## Streptomyces coelicolor Uncharacterized protein (SCO2999)

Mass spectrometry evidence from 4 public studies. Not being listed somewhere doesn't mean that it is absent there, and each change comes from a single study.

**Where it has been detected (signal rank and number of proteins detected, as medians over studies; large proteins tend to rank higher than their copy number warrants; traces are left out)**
* cultured cells — no. 190 of 1900 (4 studies, 16 to 500)

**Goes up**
* 41 h vs 29 h after inoculation (after vs before phosphate depletion) — mycelium of Streptomyces coelicolor M145 from batch fermentations — 2.4-fold (n=3)
* 65 h vs 33 h after inoculation (after vs before phosphate depletion) — mycelium of Streptomyces coelicolor M1152 from batch fermentations — 2-fold (n=3)
* strain 2H1A vs wild type — Streptomyces coelicolor colonies grown on SFM agar — 2.2-fold (n=3)
* strain 2H1I vs wild type — Streptomyces coelicolor colonies grown on SFM agar — 1.9-fold (n=3)
* strain 8H1B vs wild type — Streptomyces coelicolor colonies grown on SFM agar — 1.7-fold (n=3)
* strain 9H1A vs wild type — Streptomyces coelicolor colonies grown on SFM agar — 2-fold (n=3)
* strain 9H1B vs wild type — Streptomyces coelicolor colonies grown on SFM agar — 1.6-fold (n=3)